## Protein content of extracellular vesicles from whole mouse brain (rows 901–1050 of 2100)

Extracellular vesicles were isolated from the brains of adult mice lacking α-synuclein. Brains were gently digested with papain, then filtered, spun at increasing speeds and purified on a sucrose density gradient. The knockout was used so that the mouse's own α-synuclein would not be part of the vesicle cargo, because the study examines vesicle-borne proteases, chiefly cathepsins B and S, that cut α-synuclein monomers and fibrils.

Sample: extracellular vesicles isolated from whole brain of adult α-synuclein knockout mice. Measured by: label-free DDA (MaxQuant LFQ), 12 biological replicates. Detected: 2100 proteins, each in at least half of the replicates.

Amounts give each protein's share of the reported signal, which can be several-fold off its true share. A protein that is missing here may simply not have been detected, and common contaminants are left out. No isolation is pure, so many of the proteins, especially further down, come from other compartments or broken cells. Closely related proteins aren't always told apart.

{"gene": "Atic", "protein": "Bifunctional purine biosynthesis protein ATIC", "amount (ppm)": 96, "detected in": "12/12"}
{"gene": "Ahsa1", "protein": "Activator of 90 kDa heat shock protein ATPase homolog 1", "amount (ppm)": 95, "detected in": "12/12"}
{"gene": "Acsbg1", "protein": "Long-chain-fatty-acid--CoA ligase ACSBG1", "amount (ppm)": 94, "detected in": "12/12"}
{"gene": "Ube2d2/Ube2d3", "protein": "Ubiquitin-conjugating enzyme E2 D2", "amount (ppm)": 94, "detected in": "11/12"}
{"gene": "Cpne4", "protein": "Copine-4", "amount (ppm)": 94, "detected in": "12/12"}
{"gene": "Ivd", "protein": "Isovaleryl-CoA dehydrogenase, mitochondrial", "amount (ppm)": 94, "detected in": "12/12"}
{"gene": "Cul5", "protein": "Cullin-5", "amount (ppm)": 93, "detected in": "12/12"}
{"gene": "Dusp3", "protein": "Dual specificity protein phosphatase 3", "amount (ppm)": 93, "detected in": "12/12"}
{"gene": "Blvra", "protein": "Biliverdin reductase A", "amount (ppm)": 93, "detected in": "12/12"}
{"gene": "Pex5l", "protein": "PEX5-related protein", "amount (ppm)": 92, "detected in": "12/12"}
{"gene": "Plxna2", "protein": "Plexin-A2", "amount (ppm)": 92, "detected in": "12/12"}
{"gene": "Arrb1", "protein": "Beta-arrestin-1", "amount (ppm)": 92, "detected in": "12/12"}
{"gene": "Trpv2", "protein": "Transient receptor potential cation channel subfamily V member 2", "amount (ppm)": 92, "detected in": "12/12"}
{"gene": "Serinc1", "protein": "Serine incorporator 1", "amount (ppm)": 91, "detected in": "12/12"}
{"gene": "Cacng8", "protein": "Voltage-dependent calcium channel gamma-8 subunit", "amount (ppm)": 91, "detected in": "12/12"}
{"gene": "Atp5pb", "protein": "ATP synthase peripheral stalk subunit b, mitochondrial", "amount (ppm)": 91, "detected in": "12/12"}
{"gene": "Acadl", "protein": "Long-chain specific acyl-CoA dehydrogenase, mitochondrial", "amount (ppm)": 91, "detected in": "12/12"}
{"gene": "Ndufc2", "protein": "NADH dehydrogenase [ubiquinone] 1 subunit C2", "amount (ppm)": 91, "detected in": "12/12"}
{"gene": "Gng3", "protein": "Guanine nucleotide-binding protein G(I)/G(S)/G(O) subunit gamma-3", "amount (ppm)": 91, "detected in": "11/12"}
{"gene": "Tst", "protein": "Thiosulfate sulfurtransferase", "amount (ppm)": 90, "detected in": "12/12"}
{"gene": "Uqcr10", "protein": "Cytochrome b-c1 complex subunit 9", "amount (ppm)": 89, "detected in": "12/12"}
{"gene": "Clptm1", "protein": "Putative lipid scramblase CLPTM1", "amount (ppm)": 89, "detected in": "12/12"}
{"gene": "Prps1", "protein": "Ribose-phosphate pyrophosphokinase 1", "amount (ppm)": 89, "detected in": "12/12"}
{"gene": "Ube2m", "protein": "NEDD8-conjugating enzyme Ubc12", "amount (ppm)": 88, "detected in": "12/12"}
{"gene": "Coro1b", "protein": "Coronin-1B", "amount (ppm)": 87, "detected in": "12/12"}
{"gene": "Hsd11b1", "protein": "11-beta-hydroxysteroid dehydrogenase 1", "amount (ppm)": 87, "detected in": "12/12"}
{"gene": "Cd34", "protein": "Hematopoietic progenitor cell antigen CD34", "amount (ppm)": 87, "detected in": "12/12"}
{"gene": "Mydgf", "protein": "Myeloid-derived growth factor", "amount (ppm)": 87, "detected in": "12/12"}
{"gene": "Ist1", "protein": "IST1 homolog", "amount (ppm)": 87, "detected in": "12/12"}
{"gene": "Gsk3b", "protein": "Glycogen synthase kinase-3 beta", "amount (ppm)": 87, "detected in": "12/12"}
{"gene": "Syt11", "protein": "Synaptotagmin-11", "amount (ppm)": 87, "detected in": "11/12"}
{"gene": "Nt5c", "protein": "5'(3')-deoxyribonucleotidase, cytosolic type", "amount (ppm)": 87, "detected in": "12/12"}
{"gene": "Dnajc10", "protein": "DnaJ homolog subfamily C member 10", "amount (ppm)": 87, "detected in": "12/12"}
{"gene": "Echs1", "protein": "Enoyl-CoA hydratase, mitochondrial", "amount (ppm)": 87, "detected in": "12/12"}
{"gene": "Myl6", "protein": "Myosin light polypeptide 6", "amount (ppm)": 87, "detected in": "12/12"}
{"gene": "Txnrd1", "protein": "Thioredoxin reductase 1, cytoplasmic", "amount (ppm)": 87, "detected in": "12/12"}
{"gene": "Sema7a", "protein": "Semaphorin-7A", "amount (ppm)": 87, "detected in": "12/12"}
{"gene": "Dlg2", "protein": "Disks large homolog 2", "amount (ppm)": 86, "detected in": "12/12"}
{"gene": "C1qc", "protein": "Complement C1q subcomponent subunit C", "amount (ppm)": 86, "detected in": "12/12"}
{"gene": "Tmem87a", "protein": "Transmembrane protein 87A", "amount (ppm)": 86, "detected in": "12/12"}
{"gene": "Cntfr", "protein": "Ciliary neurotrophic factor receptor subunit alpha", "amount (ppm)": 86, "detected in": "12/12"}
{"gene": "Vat1l", "protein": "Synaptic vesicle membrane protein VAT-1 homolog-like", "amount (ppm)": 86, "detected in": "12/12"}
{"gene": "Psmd6", "protein": "26S proteasome non-ATPase regulatory subunit 6", "amount (ppm)": 86, "detected in": "12/12"}
{"gene": "Chmp4b", "protein": "Charged multivesicular body protein 4b", "amount (ppm)": 86, "detected in": "12/12"}
{"gene": "Maob", "protein": "Amine oxidase [flavin-containing] B", "amount (ppm)": 86, "detected in": "12/12"}
{"gene": "Psmd11", "protein": "26S proteasome non-ATPase regulatory subunit 11", "amount (ppm)": 86, "detected in": "12/12"}
{"gene": "Hexb", "protein": "Beta-hexosaminidase subunit beta", "amount (ppm)": 85, "detected in": "12/12"}
{"gene": "Cops6", "protein": "COP9 signalosome complex subunit 6", "amount (ppm)": 85, "detected in": "12/12"}
{"gene": "Mboat7", "protein": "Membrane-bound acylglycerophosphatidylinositol O-acyltransferase MBOAT7", "amount (ppm)": 85, "detected in": "10/12"}
{"gene": "Gria4", "protein": "Glutamate receptor", "amount (ppm)": 84, "detected in": "12/12"}
{"gene": "Fam20b", "protein": "Glycosaminoglycan xylosylkinase", "amount (ppm)": 84, "detected in": "12/12"}
{"gene": "Septin9", "protein": "Septin-9", "amount (ppm)": 84, "detected in": "12/12"}
{"gene": "Susd2", "protein": "Sushi domain-containing protein 2", "amount (ppm)": 84, "detected in": "12/12"}
{"gene": "Rabggta", "protein": "Geranylgeranyl transferase type-2 subunit alpha", "amount (ppm)": 84, "detected in": "12/12"}
{"gene": "Slc39a10", "protein": "Zinc transporter ZIP10", "amount (ppm)": 84, "detected in": "12/12"}
{"gene": "Ptpa", "protein": "Serine/threonine-protein phosphatase 2A activator", "amount (ppm)": 84, "detected in": "12/12"}
{"gene": "Cul2", "protein": "Cullin-2", "amount (ppm)": 84, "detected in": "12/12"}
{"gene": "Gaa", "protein": "Lysosomal alpha-glucosidase", "amount (ppm)": 83, "detected in": "11/12"}
{"gene": "Lin7c", "protein": "Protein lin-7 homolog C", "amount (ppm)": 82, "detected in": "10/12"}
{"gene": "Mia3", "protein": "Transport and Golgi organization protein 1 homolog", "amount (ppm)": 82, "detected in": "12/12"}
{"gene": "Pdhb", "protein": "Pyruvate dehydrogenase E1 component subunit beta, mitochondrial", "amount (ppm)": 82, "detected in": "12/12"}
{"gene": "Anxa3", "protein": "Annexin A3", "amount (ppm)": 82, "detected in": "12/12"}
{"gene": "Me1", "protein": "NADP-dependent malic enzyme", "amount (ppm)": 82, "detected in": "12/12"}
{"gene": "Ptpn11", "protein": "Tyrosine-protein phosphatase non-receptor type 11", "amount (ppm)": 82, "detected in": "12/12"}
{"gene": "Atp6v1f", "protein": "V-type proton ATPase subunit F", "amount (ppm)": 82, "detected in": "11/12"}
{"gene": "Mat2a", "protein": "S-adenosylmethionine synthase isoform type-2", "amount (ppm)": 81, "detected in": "12/12"}
{"gene": "Cbr3", "protein": "Carbonyl reductase [NADPH] 3", "amount (ppm)": 81, "detected in": "12/12"}
{"gene": "Grin2b", "protein": "Glutamate receptor ionotropic, NMDA 2B", "amount (ppm)": 81, "detected in": "12/12"}
{"gene": "Atp5f1d", "protein": "ATP synthase F(1) complex subunit delta, mitochondrial", "amount (ppm)": 81, "detected in": "11/12"}
{"gene": "Arxes2/Arxes1", "protein": "Adipocyte-related X-chromosome expressed sequence 2", "amount (ppm)": 81, "detected in": "12/12"}
{"gene": "Nipsnap1", "protein": "Protein NipSnap homolog 1", "amount (ppm)": 81, "detected in": "12/12"}
{"gene": "Uqcrq", "protein": "Cytochrome b-c1 complex subunit 8", "amount (ppm)": 81, "detected in": "11/12"}
{"gene": "Prepl", "protein": "Prolyl endopeptidase-like", "amount (ppm)": 81, "detected in": "12/12"}
{"gene": "Strap", "protein": "Serine-threonine kinase receptor-associated protein", "amount (ppm)": 81, "detected in": "12/12"}
{"gene": "Entpd2", "protein": "Ectonucleoside triphosphate diphosphohydrolase 2", "amount (ppm)": 81, "detected in": "12/12"}
{"gene": "Ipo7", "protein": "Importin-7", "amount (ppm)": 81, "detected in": "12/12"}
{"gene": "Ssr1", "protein": "Translocon-associated protein subunit alpha", "amount (ppm)": 81, "detected in": "11/12"}
{"gene": "Ppm1a", "protein": "Protein phosphatase 1A", "amount (ppm)": 80, "detected in": "12/12"}
{"gene": "Itgb8", "protein": "Integrin beta-8", "amount (ppm)": 80, "detected in": "12/12"}
{"gene": "Prkaca", "protein": "cAMP-dependent protein kinase catalytic subunit alpha", "amount (ppm)": 79, "detected in": "12/12"}
{"gene": "Nudc", "protein": "Nuclear migration protein nudC", "amount (ppm)": 79, "detected in": "12/12"}
{"gene": "Cops2", "protein": "COP9 signalosome complex subunit 2", "amount (ppm)": 79, "detected in": "12/12"}
{"gene": "Ranbp1", "protein": "Ran-specific GTPase-activating protein", "amount (ppm)": 79, "detected in": "12/12"}
{"gene": "Vgf", "protein": "Neurosecretory protein VGF", "amount (ppm)": 79, "detected in": "11/12"}
{"gene": "Psmc2", "protein": "26S proteasome regulatory subunit 7", "amount (ppm)": 79, "detected in": "12/12"}
{"gene": "Dnpep", "protein": "Aspartyl aminopeptidase", "amount (ppm)": 79, "detected in": "12/12"}
{"gene": "Adap1", "protein": "ArfGAP with dual PH domains 1", "amount (ppm)": 79, "detected in": "12/12"}
{"gene": "Kif21a", "protein": "Kinesin-like protein KIF21A", "amount (ppm)": 79, "detected in": "12/12"}
{"gene": "Pigk", "protein": "GPI-anchor transamidase", "amount (ppm)": 79, "detected in": "12/12"}
{"gene": "Acaa1a/Acaa1b", "protein": "3-ketoacyl-CoA thiolase A, peroxisomal", "amount (ppm)": 79, "detected in": "12/12"}
{"gene": "Ipo5", "protein": "Importin-5", "amount (ppm)": 78, "detected in": "12/12"}
{"gene": "Tbc1d24", "protein": "TBC1 domain family member 24", "amount (ppm)": 78, "detected in": "12/12"}
{"gene": "Nipsnap2", "protein": "Protein NipSnap homolog 2", "amount (ppm)": 78, "detected in": "11/12"}
{"gene": "Csnk2a1", "protein": "Casein kinase II subunit alpha", "amount (ppm)": 78, "detected in": "12/12"}
{"gene": "Lgals1", "protein": "Galectin-1", "amount (ppm)": 78, "detected in": "12/12"}
{"gene": "Cab39", "protein": "Calcium-binding protein 39", "amount (ppm)": 78, "detected in": "12/12"}
{"gene": "Prkca", "protein": "Protein kinase C alpha type", "amount (ppm)": 77, "detected in": "12/12"}
{"gene": "Ahcyl2", "protein": "Putative adenosylhomocysteinase 3", "amount (ppm)": 77, "detected in": "12/12"}
{"gene": "Igsf21", "protein": "Immunoglobulin superfamily member 21", "amount (ppm)": 77, "detected in": "12/12"}
{"gene": "Wars1", "protein": "Tryptophan--tRNA ligase, cytoplasmic", "amount (ppm)": 77, "detected in": "12/12"}
{"gene": "Clcn3", "protein": "H(+)/Cl(-) exchange transporter 3", "amount (ppm)": 77, "detected in": "12/12"}
{"gene": "Hapln4", "protein": "Hyaluronan and proteoglycan link protein 4", "amount (ppm)": 77, "detected in": "12/12"}
{"gene": "Acyp1", "protein": "Acylphosphatase-1", "amount (ppm)": 77, "detected in": "12/12"}
{"gene": "Ephb2", "protein": "Ephrin type-B receptor 2", "amount (ppm)": 77, "detected in": "12/12"}
{"gene": "Dpp3", "protein": "Dipeptidyl peptidase 3", "amount (ppm)": 76, "detected in": "12/12"}
{"gene": "Serpinh1", "protein": "Serpin H1", "amount (ppm)": 76, "detected in": "12/12"}
{"gene": "Ngef", "protein": "Ephexin-1", "amount (ppm)": 76, "detected in": "12/12"}
{"gene": "Tsn", "protein": "Translin", "amount (ppm)": 76, "detected in": "12/12"}
{"gene": "Eif2s3x/Eif2s3y", "protein": "Eukaryotic translation initiation factor 2 subunit 3, X-linked", "amount (ppm)": 76, "detected in": "12/12"}
{"gene": "Mras", "protein": "Ras-related protein M-Ras", "amount (ppm)": 76, "detected in": "12/12"}
{"gene": "Gmpr", "protein": "GMP reductase 1", "amount (ppm)": 76, "detected in": "10/12"}
{"gene": "Ddx1", "protein": "ATP-dependent RNA helicase DDX1", "amount (ppm)": 76, "detected in": "12/12"}
{"gene": "Rgs6", "protein": "Regulator of G-protein signaling 6", "amount (ppm)": 75, "detected in": "12/12"}
{"gene": "Itpa", "protein": "Inosine triphosphate pyrophosphatase", "amount (ppm)": 75, "detected in": "12/12"}
{"gene": "Pcsk2", "protein": "Neuroendocrine convertase 2", "amount (ppm)": 75, "detected in": "12/12"}
{"gene": "Xpo7", "protein": "Exportin-7", "amount (ppm)": 75, "detected in": "12/12"}
{"gene": "Pura", "protein": "Transcriptional activator protein Pur-alpha", "amount (ppm)": 74, "detected in": "12/12"}
{"gene": "Acp1", "protein": "Low molecular weight phosphotyrosine protein phosphatase", "amount (ppm)": 74, "detected in": "12/12"}
{"gene": "Brinp1", "protein": "BMP/retinoic acid-inducible neural-specific protein 1", "amount (ppm)": 74, "detected in": "12/12"}
{"gene": "Cul1", "protein": "Cullin-1", "amount (ppm)": 73, "detected in": "12/12"}
{"gene": "Gltp", "protein": "Glycolipid transfer protein", "amount (ppm)": 73, "detected in": "12/12"}
{"gene": "Agl", "protein": "Glycogen debranching enzyme", "amount (ppm)": 73, "detected in": "12/12"}
{"gene": "Ndufa10", "protein": "NADH dehydrogenase [ubiquinone] 1 alpha subcomplex subunit 10, mitochondrial", "amount (ppm)": 73, "detected in": "12/12"}
{"gene": "Psma2", "protein": "Proteasome subunit alpha type-2", "amount (ppm)": 73, "detected in": "11/12"}
{"gene": "Tecr", "protein": "Very-long-chain enoyl-CoA reductase", "amount (ppm)": 73, "detected in": "12/12"}
{"gene": "Blmh", "protein": "Bleomycin hydrolase", "amount (ppm)": 72, "detected in": "11/12"}
{"gene": "Ncstn", "protein": "Nicastrin", "amount (ppm)": 72, "detected in": "12/12"}
{"gene": "Pip5k1c", "protein": "Phosphatidylinositol 4-phosphate 5-kinase type-1 gamma", "amount (ppm)": 72, "detected in": "12/12"}
{"gene": "Dip2b", "protein": "Disco-interacting protein 2 homolog B", "amount (ppm)": 71, "detected in": "12/12"}
{"gene": "Pde1a", "protein": "Dual specificity calcium/calmodulin-dependent 3',5'-cyclic nucleotide phosphodiesterase 1A", "amount (ppm)": 71, "detected in": "12/12"}
{"gene": "Sdcbp", "protein": "Syntenin-1", "amount (ppm)": 71, "detected in": "12/12"}
{"gene": "Ndufv1", "protein": "NADH dehydrogenase [ubiquinone] flavoprotein 1, mitochondrial", "amount (ppm)": 71, "detected in": "12/12"}
{"gene": "Serpinb6", "protein": "Serpin B6", "amount (ppm)": 71, "detected in": "11/12"}
{"gene": "Cops7a", "protein": "COP9 signalosome complex subunit 7a", "amount (ppm)": 71, "detected in": "12/12"}
{"gene": "Klc1", "protein": "Kinesin light chain 1", "amount (ppm)": 71, "detected in": "12/12"}
{"gene": "Arpc3", "protein": "Actin-related protein 2/3 complex subunit 3", "amount (ppm)": 71, "detected in": "9/12"}
{"gene": "Clstn3", "protein": "Calsyntenin-3", "amount (ppm)": 71, "detected in": "12/12"}
{"gene": "Lrp1b", "protein": "Low-density lipoprotein receptor-related protein 1B", "amount (ppm)": 70, "detected in": "12/12"}
{"gene": "Txnl1", "protein": "Thioredoxin-like protein 1", "amount (ppm)": 70, "detected in": "12/12"}
{"gene": "Wdr48", "protein": "WD repeat-containing protein 48", "amount (ppm)": 70, "detected in": "12/12"}
{"gene": "Wasf1", "protein": "Actin-binding protein WASF1", "amount (ppm)": 70, "detected in": "12/12"}
{"gene": "Tmem109", "protein": "Voltage-gated monoatomic cation channel TMEM109", "amount (ppm)": 70, "detected in": "11/12"}
{"gene": "Folh1", "protein": "Glutamate carboxypeptidase 2", "amount (ppm)": 70, "detected in": "12/12"}
{"gene": "Fam177a1", "protein": "Protein FAM177A1", "amount (ppm)": 70, "detected in": "12/12"}
{"gene": "Nutf2", "protein": "Nuclear transport factor 2", "amount (ppm)": 70, "detected in": "12/12"}
{"gene": "Psmb4", "protein": "Proteasome subunit beta type-4", "amount (ppm)": 70, "detected in": "11/12"}
{"gene": "Slc2a13", "protein": "Proton myo-inositol cotransporter", "amount (ppm)": 69, "detected in": "12/12"}
{"gene": "Appl1", "protein": "DCC-interacting protein 13-alpha", "amount (ppm)": 69, "detected in": "12/12"}
{"gene": "Prep", "protein": "Prolyl endopeptidase", "amount (ppm)": 69, "detected in": "12/12"}
{"gene": "Ache", "protein": "Acetylcholinesterase", "amount (ppm)": 69, "detected in": "12/12"}